## Cricetulus griseus I79_004461 (Beta-galactosidase)

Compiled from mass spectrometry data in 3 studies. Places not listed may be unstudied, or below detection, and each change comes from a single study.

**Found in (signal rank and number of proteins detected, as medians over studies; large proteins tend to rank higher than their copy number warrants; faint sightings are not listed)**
CHO-K1GS cells: #1600 of 4700 (1 study)
CHO-K1 cells: #2300 of 5000 (2 studies, 2000 to 2500)

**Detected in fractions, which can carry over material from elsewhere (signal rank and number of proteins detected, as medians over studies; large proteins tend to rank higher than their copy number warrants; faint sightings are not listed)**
CHO cells, subcellular fractions pooled: #1000 of 4600 (1 study)